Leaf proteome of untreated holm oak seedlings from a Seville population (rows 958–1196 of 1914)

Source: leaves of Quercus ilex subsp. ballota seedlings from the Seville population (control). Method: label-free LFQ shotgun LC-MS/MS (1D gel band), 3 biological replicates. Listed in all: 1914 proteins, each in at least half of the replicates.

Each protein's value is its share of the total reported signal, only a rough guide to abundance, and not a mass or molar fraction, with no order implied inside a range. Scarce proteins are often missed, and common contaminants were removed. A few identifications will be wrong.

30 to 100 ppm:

| gene or accession | name |
| --- | --- |
| qilexprot_10140UGD2UDP-glucose | qilexprot_10140 |
| qilexprot_10157RPL11A60S | qilexprot_10157 |
| qilexprot_10250aactAcetyl-CoA | qilexprot_10250 |
| qilexprot_10255prfAPeptide | qilexprot_10255 |
| qilexprot_10305CLPT2ATP-dependent | qilexprot_10305 |
| qilexprot_10385RPL1260S | qilexprot_10385 |
| qilexprot_10401RPL23ALarge | qilexprot_10401 |
| qilexprot_10737gstGlutathione | qilexprot_10737 |
| qilexprot_10770icdIsocitrate | qilexprot_10770 |
| qilexprot_10854SAMS-adenosylmethionine | qilexprot_10854 |
| qilexprot_11273GPP2(DL)-glycerol-3-phosp | qilexprot_11273 |
| qilexprot_11583NTF2Nuclear | qilexprot_11583 |
| qilexprot_11865MPT2Mitochondrial | qilexprot_11865 |
| qilexprot_12519Os01g0794400Probable | qilexprot_12519 |
| qilexprot_12955CSN5ACOP9 | qilexprot_12955 |
| qilexprot_13064menG4-hydroxy-4-methyl-2- | qilexprot_13064 |
| qilexprot_13161AGD8Probable | qilexprot_13161 |
| qilexprot_13203FKBP17-3Peptidyl-prolyl | qilexprot_13203 |
| qilexprot_13276efEF-hands-containing | qilexprot_13276 |
| qilexprot_13571sbt1Subtilisin-like | qilexprot_13571 |
| qilexprot_13780PNSL3Photosynthetic | qilexprot_13780 |
| qilexprot_14036pco148714(246)Trigger | qilexprot_14036 |
| qilexprot_14097ndbBNADH | qilexprot_14097 |
| qilexprot_14478RER4DUF3411 | qilexprot_14478 |
| qilexprot_14985IIL13-isopropylmalate | qilexprot_14985 |
| qilexprot_1567ESPEpithiospecifier | qilexprot_1567 |
| qilexprot_1569EMB2731ER | qilexprot_1569 |
| qilexprot_16164glysoja_035310Far | qilexprot_16164 |
| qilexprot_16507naxdATP-dependent | qilexprot_16507 |
| qilexprot_16698PSB28Photosystem | qilexprot_16698 |
| qilexprot_16776SSL3Protein | qilexprot_16776 |
| qilexprot_17081pkPyruvate | qilexprot_17081 |
| qilexprot_17186PROSCProline | qilexprot_17186 |
| qilexprot_17640USP1Universal | qilexprot_17640 |
| qilexprot_17699argJArginine | qilexprot_17699 |
| qilexprot_18041ycf65Putative | qilexprot_18041 |
| qilexprot_19463C10DNAJ | qilexprot_19463 |
| qilexprot_19549FOLD2Bifunctional | qilexprot_19549 |
| qilexprot_19801UNE5Protein | qilexprot_19801 |
| qilexprot_19828EFEEFE1.14.11.19 | qilexprot_19828 |
| qilexprot_19920clpBChaperone | qilexprot_19920 |
| qilexprot_20077PHB1Prohibitin-1 | qilexprot_20077 |
| qilexprot_20286At4g39860N-lysine | qilexprot_20286 |
| qilexprot_204HMR1HMG | qilexprot_204 |
| qilexprot_20914PPTIPeptidyl-prolyl | qilexprot_20914 |
| qilexprot_20938SAMS-adenosylmethionine-d | qilexprot_20938 |
| qilexprot_21392rf2Putative | qilexprot_21392 |
| qilexprot_21786CLPP4ATP-dependent | qilexprot_21786 |
| qilexprot_22106app2Xaa-Pro | qilexprot_22106 |
| qilexprot_2223glysoja_025196Rhodanese/ce | qilexprot_2223 |
| qilexprot_22405At4g02530Thylakoid | qilexprot_22405 |
| qilexprot_22485BCE2Lipoamide | qilexprot_22485 |
| qilexprot_22755caf4Thioredoxin | qilexprot_22755 |
| qilexprot_22801TUBA1Tubulin | qilexprot_22801 |
| qilexprot_22812capAdenylyl | qilexprot_22812 |
| qilexprot_23159pdia6Protein | qilexprot_23159 |
| qilexprot_24599CXE1CXE | qilexprot_24599 |
| qilexprot_25349SH3P2SH3 | qilexprot_25349 |
| qilexprot_26183PAI1N-(5'-phosphoribosyl) | qilexprot_26183 |
| qilexprot_265652MBCD2-methylacyl-CoA | qilexprot_26565 |
| qilexprot_26679prx5Peroxidase1.11.1.7GO: | qilexprot_26679 |
| qilexprot_27107adkAdenylate | qilexprot_27107 |
| qilexprot_28796rpl450S | qilexprot_28796 |
| qilexprot_29442rf2Aldehyde | qilexprot_29442 |
| qilexprot_29722PMMPhosphomannomutase5.4. | qilexprot_29722 |
| qilexprot_30061BnaC04g29940DBnaC04g29940 | qilexprot_30061 |
| qilexprot_30428BnaC03g66560DBnaC03g66560 | qilexprot_30428 |
| qilexprot_31001At2g37240Thioredoxin-like | qilexprot_31001 |
| qilexprot_31590AG118Acetylornithine | qilexprot_31590 |
| qilexprot_3182CLPE3 | qilexprot_3182 |
| qilexprot_32023HISN8Histidinol | qilexprot_32023 |
| qilexprot_32093gutBSorbitol | qilexprot_32093 |
| qilexprot_32155aldAAldehyde | qilexprot_32155 |
| qilexprot_32637dlatAcetyltransferase | qilexprot_32637 |
| qilexprot_32801cuAOAmine | qilexprot_32801 |
| qilexprot_32888UMK3UMP-CMP | qilexprot_32888 |
| qilexprot_32969purHBifunctional | qilexprot_32969 |
| qilexprot_33040ERDJ3BDnaJ | qilexprot_33040 |
| qilexprot_33166GALKGalactokinase2.7.1.6 | qilexprot_33166 |
| qilexprot_33201profProfilin3.2.1.-GO:000 | qilexprot_33201 |
| qilexprot_33475LEJ2Putative | qilexprot_33475 |
| qilexprot_33498TCM_015079ATP-dependent | qilexprot_33498 |
| qilexprot_33818hdr4-hydroxy-3-methylbut- | qilexprot_33818 |
| qilexprot_34448207Putative | qilexprot_34448 |
| qilexprot_35080cshADEAD-box | qilexprot_35080 |
| qilexprot_35486PTSTProtein | qilexprot_35486 |
| qilexprot_35551CGL78BnaA03g09860D | qilexprot_35551 |
| qilexprot_35697purHPhosphoribosylaminoim | qilexprot_35697 |
| qilexprot_36374ANATAnthocyanin | qilexprot_36374 |
| qilexprot_36422DPYSDihydropyrimidinase3. | qilexprot_36422 |
| qilexprot_36427BCCP1Biotin | qilexprot_36427 |
| qilexprot_36577alsAcetolactate | qilexprot_36577 |
| qilexprot_3663pfk6-phosphofructokinase | qilexprot_3663 |
| qilexprot_36809grxCGlutaredoxin-31.20.4. | qilexprot_36809 |
| qilexprot_36988RPL3150S | qilexprot_36988 |
| qilexprot_37425psb5Proteasome | qilexprot_37425 |
| qilexprot_38698palPhenylalanine | qilexprot_38698 |
| qilexprot_38882RPS1540S | qilexprot_38882 |
| qilexprot_39266GDPD5Glycerophosphodieste | qilexprot_39266 |
| qilexprot_39458ProscProline | qilexprot_39458 |
| qilexprot_39640fen1Ferritin1.16.3.1GO:00 | qilexprot_39640 |
| qilexprot_39889pco101707aPutative | qilexprot_39889 |
| qilexprot_402RPS3A40S | qilexprot_402 |
| qilexprot_41051RPT1A26S | qilexprot_41051 |
| qilexprot_41862opr12-oxophytodienoate | qilexprot_41862 |
| qilexprot_41924RBG4Glycine-rich | qilexprot_41924 |
| qilexprot_4232ffhFifty-four | qilexprot_4232 |
| qilexprot_42359CLKR273-oxoacyl-[acyl-car | qilexprot_42359 |
| qilexprot_42590CAPAdenylyl | qilexprot_42590 |
| qilexprot_43350hpfSSU | qilexprot_43350 |
| qilexprot_44010PAC1Proteasome | qilexprot_44010 |
| qilexprot_44048cox5bCytochrome | qilexprot_44048 |
| qilexprot_44471ACO1-aminocyclopropane-1- | qilexprot_44471 |
| qilexprot_44830pabAAnthranilate | qilexprot_44830 |
| qilexprot_45243At3g03890AT3G03890 | qilexprot_45243 |
| qilexprot_45247WAXYGranule-bound | qilexprot_45247 |
| qilexprot_45284alaSAlanine--tRNA | qilexprot_45284 |
| qilexprot_45328trNAD(P)-binding | qilexprot_45328 |
| qilexprot_45819ARP4Actin-related | qilexprot_45819 |
| qilexprot_45838At2g39070At2g39080Putativ | qilexprot_45838 |
| qilexprot_46558rps1540S | qilexprot_46558 |
| qilexprot_46770TCPBTCPB2.7.1.150GO:00070 | qilexprot_46770 |
| qilexprot_4740523194FAD-dependent | qilexprot_47405 |
| qilexprot_48085acoLDihydrolipoyl | qilexprot_48085 |
| qilexprot_48340RPL960S | qilexprot_48340 |
| qilexprot_48367CBP31Serine | qilexprot_48367 |
| qilexprot_4849FLXL3Protein | qilexprot_4849 |
| qilexprot_48721PSANPhotosystem | qilexprot_48721 |
| qilexprot_48918trxAThiol-disulfide | qilexprot_48918 |
| qilexprot_49154NRPB3DNA-directed | qilexprot_49154 |
| qilexprot_49382IAR4Pyruvate | qilexprot_49382 |
| qilexprot_49531At4g28706PfkB-like | qilexprot_49531 |
| qilexprot_49771calrCalreticulinGO:000012 | qilexprot_49771 |
| qilexprot_49880MSRB1Peptide | qilexprot_49880 |
| qilexprot_50391abcYAdenosylhomocysteinas | qilexprot_50391 |
| qilexprot_50604DRP1EDynamin-related | qilexprot_50604 |
| qilexprot_50785ief5Eukaryotic | qilexprot_50785 |
| qilexprot_51657Psmd426S | qilexprot_51657 |
| qilexprot_51919STR9Rhodanese-like | qilexprot_51919 |
| qilexprot_52190PAP4Probable | qilexprot_52190 |
| qilexprot_5220dlst2-oxoglutarate | qilexprot_5220 |
| qilexprot_52276DHNAT11 | qilexprot_52276 |
| qilexprot_52306resANHL | qilexprot_52306 |
| qilexprot_52444PAP8Probable | qilexprot_52444 |
| qilexprot_52513TL1Thaumatin-like | qilexprot_52513 |
| qilexprot_53497MP1Membrane | qilexprot_53497 |
| qilexprot_53543RIDAReactive | qilexprot_53543 |
| qilexprot_53808CHLPGeranylgeranyl | qilexprot_53808 |
| qilexprot_54668At3g15260Probable | qilexprot_54668 |
| qilexprot_54749banAnthocyanidin | qilexprot_54749 |
| qilexprot_55193APX6Putative | qilexprot_55193 |
| qilexprot_55325RPT4B26S | qilexprot_55325 |
| qilexprot_55369At5g16660Putative | qilexprot_55369 |
| qilexprot_55527ap1Adenine | qilexprot_55527 |
| qilexprot_55710HACL12-hydroxyacyl-CoA | qilexprot_55710 |
| qilexprot_55872CDR1Aspartic | qilexprot_55872 |
| qilexprot_56118RPL660S | qilexprot_56118 |
| qilexprot_56377pckPhosphoenolpyruvate | qilexprot_56377 |
| qilexprot_56434CPCysteine | qilexprot_56434 |
| qilexprot_56596rpl28Component | qilexprot_56596 |
| qilexprot_56709hsp217.5 | qilexprot_56709 |
| qilexprot_57412rmpB3-hexulose-6-phosphat | qilexprot_57412 |
| qilexprot_58050ccr2Cinnamoyl-CoA | qilexprot_58050 |
| qilexprot_58670PRN2Pirin-like | qilexprot_58670 |
| qilexprot_58903BGAL9Beta-galactosidase | qilexprot_58903 |
| qilexprot_59296SCPL20Serine | qilexprot_59296 |
| qilexprot_59752FKBP15FK506-binding | qilexprot_59752 |
| qilexprot_60481NDHONAD(P)H:plastoquinone | qilexprot_60481 |
| qilexprot_61387ecs2Glutamate--cysteine | qilexprot_61387 |
| qilexprot_61591ald1Aldehyde | qilexprot_61591 |
| qilexprot_61641FTSH6ATP-dependent | qilexprot_61641 |
| qilexprot_61819At4g24930Thylakoid | qilexprot_61819 |
| qilexprot_62030garL4-hydroxy-2-oxovalera | qilexprot_62030 |
| qilexprot_62470TCTPTranslationally-contr | qilexprot_62470 |
| qilexprot_6250MEE4NADH | qilexprot_6250 |
| qilexprot_62979MNR1(+)-neomenthol | qilexprot_62979 |
| qilexprot_63891IMPL1Inositol | qilexprot_63891 |
| qilexprot_64237talTransaldolase5.3.1.9 | qilexprot_64237 |
| qilexprot_64312At5g48790AT5g48790/K24G6_ | qilexprot_64312 |
| qilexprot_64331RPN626S | qilexprot_64331 |
| qilexprot_64383dcpOligopeptidase | qilexprot_64383 |
| qilexprot_64490EXLB1Expansin-like | qilexprot_64490 |
| qilexprot_65187umpsZgc:557024.1.1.23 | qilexprot_65187 |
| qilexprot_65691cfaCyclopropane | qilexprot_65691 |
| qilexprot_65760LYSA2Diaminopimelate | qilexprot_65760 |
| qilexprot_66075b9-cis-epoxycarotenoid | qilexprot_66075 |
| qilexprot_66462grp31 | qilexprot_66462 |
| qilexprot_66834Myg1Metal-dependent | qilexprot_66834 |
| qilexprot_67399BnaA02g37010DBnaA02g37010 | qilexprot_67399 |
| qilexprot_67488fabDMalonyl-CoA:ACP | qilexprot_67488 |
| qilexprot_67533PNSL1Photosynthetic | qilexprot_67533 |
| qilexprot_68387ALAAT2Alanine | qilexprot_68387 |
| qilexprot_6843Predicted | qilexprot_6843 |
| qilexprot_68538lar(+)-pinoresinol | qilexprot_68538 |
| qilexprot_68648rcaRubisco | qilexprot_68648 |
| qilexprot_69179CLC1Clathrin | qilexprot_69179 |
| qilexprot_69398GSTF6Glutathione | qilexprot_69398 |
| qilexprot_69478gatAAmidase1.3.1.- | qilexprot_69478 |
| qilexprot_69592At5g11910Alpha/beta-Hydro | qilexprot_69592 |
| qilexprot_70248At5g14910AT5g14910/F2G14_ | qilexprot_70248 |
| qilexprot_70402psbAPhotosystem | qilexprot_70402 |
| qilexprot_70485GIF3GRF1-interacting | qilexprot_70485 |
| qilexprot_70830RPLMLarge | qilexprot_70830 |
| qilexprot_71064sodSuperoxide | qilexprot_71064 |
| qilexprot_71558nIT4Nitrilase3.5.5.7 | qilexprot_71558 |
| qilexprot_7162DHDPS24-hydroxy-tetrahydro | qilexprot_7162 |
| qilexprot_7195dnaJChaperone | qilexprot_7195 |
| qilexprot_72066ACR11DS12 | qilexprot_72066 |
| qilexprot_72341Sb05g006650Putative | qilexprot_72341 |
| qilexprot_72601cabChlorophyll | qilexprot_72601 |
| qilexprot_7264AIM1Glyoxysomal | qilexprot_7264 |
| qilexprot_73816FLXL2Protein | qilexprot_73816 |
| qilexprot_74307dmdA3-isopropylmalate | qilexprot_74307 |
| qilexprot_74554yddEPutative | qilexprot_74554 |
| qilexprot_74616SAT1-O-acylglucose:anthoc | qilexprot_74616 |
| qilexprot_74625h2AHistone | qilexprot_74625 |
| qilexprot_74634CP3333 | qilexprot_74634 |
| qilexprot_74973hsp60Heat | qilexprot_74973 |
| qilexprot_75388phb1Prohibitin-2GO:000130 | qilexprot_75388 |
| qilexprot_75709PURU1Formyltetrahydrofola | qilexprot_75709 |
| qilexprot_76601fasDihydropteroate | qilexprot_76601 |
| qilexprot_7669STR16Thiosulfate | qilexprot_7669 |
| qilexprot_77221clpPATP-dependent | qilexprot_77221 |
| qilexprot_77614MVD1Diphosphomevalonate | qilexprot_77614 |
| qilexprot_77736PEX14Peroxisomal | qilexprot_77736 |
| qilexprot_7820iah1GDSL | qilexprot_7820 |
| qilexprot_78261rps930S | qilexprot_78261 |
| qilexprot_78294hsp70HSP701.3.1.74 | qilexprot_78294 |
| qilexprot_78551RPS19A40S | qilexprot_78551 |
| qilexprot_78998At1g23180Armadillo/beta-c | qilexprot_78998 |
| qilexprot_8074eef1bElongation | qilexprot_8074 |
| qilexprot_8099bchMMagnesium | qilexprot_8099 |
| qilexprot_8127MORF3Multiple | qilexprot_8127 |
| qilexprot_8300trpCIndole-3-glycerol | qilexprot_8300 |
| qilexprot_8813icpAActivator | qilexprot_8813 |
| qilexprot_9762NUP98ANuclear | qilexprot_9762 |
| qilexprot_9809me1Malic | qilexprot_9809 |
| qilexprot_986p69RF1-aminocyclopropane-1- | qilexprot_986 |
| qilexprot_9961BnaA03g53770DBnaA03g53770D | qilexprot_9961 |